# PF3D7_0506100 (60S ribosomal subunit protein L24, putative), Plasmodium falciparum

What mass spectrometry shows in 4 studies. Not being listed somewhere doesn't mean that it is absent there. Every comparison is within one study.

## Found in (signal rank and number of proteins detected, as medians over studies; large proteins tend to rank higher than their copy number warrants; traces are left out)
gametocytes — rank 1500 of 4300 (1 study)
cultured cells — rank 1900 of 3800 (2 studies, 1100 to 2600)
asexual blood stage (Plasmodium falciparum with Homo sapiens) — rank 2400 of 5900 (1 study)
cultured cells (Plasmodium falciparum with Homo sapiens) — rank 1600 of 2600 (1 study)